== Methanococcus maripaludis rps9 (Small ribosomal subunit protein uS9) [Q6LXM5] ==

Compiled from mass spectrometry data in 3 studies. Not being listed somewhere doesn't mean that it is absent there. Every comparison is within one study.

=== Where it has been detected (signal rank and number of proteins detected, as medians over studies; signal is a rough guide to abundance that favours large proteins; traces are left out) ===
- cultured cells (Methanococcus maripaludis with Desulfovibrio vulgaris) — #160 of 3000 (1 study)
- cultured cells — #160 of 730 (3 studies, 46 to 270)

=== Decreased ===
- HR2 coculture sample 1000 vs ancestral coculture, in syntrophic coculture of Methanococcus maripaludis and Desulfovibrio vulgaris: 3x (n=5)